**Cytidine and dCMP deaminase domain-containing protein 1 (CDADC1) in Homo sapiens**

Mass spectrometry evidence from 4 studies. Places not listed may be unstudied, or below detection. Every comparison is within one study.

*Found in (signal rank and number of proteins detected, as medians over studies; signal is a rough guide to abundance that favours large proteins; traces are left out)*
MO3.13 cells — #1000 of 1700 (1 study)
lymphoma cell lines — #5200 of 9100 (1 study)

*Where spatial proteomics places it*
nucleus — NCI-H2009 cells

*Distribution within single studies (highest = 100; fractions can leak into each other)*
HPB-ALL cells 100, DND-41 cells 90, CCRF-CEM cells 90, MOLT-4 cells 88, down to KOPN-8 cells 27